# Caenorhabditis elegans npp-5 (Nuclear pore complex protein 5) [Q19131]

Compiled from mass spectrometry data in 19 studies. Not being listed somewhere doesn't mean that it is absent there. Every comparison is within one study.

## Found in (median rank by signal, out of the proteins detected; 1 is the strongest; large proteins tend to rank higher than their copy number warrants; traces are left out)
* gonad [#1200 of 2500 (1 study)]
* whole animal [#1800 of 5000 (3 studies, 1700 to 2400)]
* young adult [#1800 of 5200 (2 studies, 1600 to 2000)]
* L4 larva [#2700 of 6000 (1 study)]
* whole organism [#2300 of 4500 (4 studies, 1700 to 2800)]
* whole body [#2600 of 5200 (6 studies, 2000 to 2900)]

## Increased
* insoluble protein aggregates from Caenorhabditis elegans; day 6 vs day 0, wild type: 1.6-fold (n=3)

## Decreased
* soluble fraction of lysate from non-synchronized hsp-17 deletion Caenorhabditis elegans heated at 37 °C; added Hsp17 vs no added chaperone: 2.2-fold (n=4)
* soluble fraction of lysate from non-synchronized hsp-17 deletion Caenorhabditis elegans heated at 37 °C; added Sip1 vs no added chaperone: quantified only in lysate alone (n=4)
* whole adult C. elegans worms; daf-2(e1370) vs wild type, both at day 15 of adulthood: 2.2-fold (n=4)

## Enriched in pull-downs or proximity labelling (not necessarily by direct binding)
* antiserum co-immunoprecipitations from lysate of mixed-stage Caenorhabditis elegans worms; Sip1 pull-down vs pre-immune serum control, at 20 °C: 2.1-fold (n=3)
* TurboID proximity-labelling pull-downs from adult Caenorhabditis elegans; TurboID::NPP-14 pull-down vs TurboID::PIE-1 3'UTR control: 34-fold (n=3)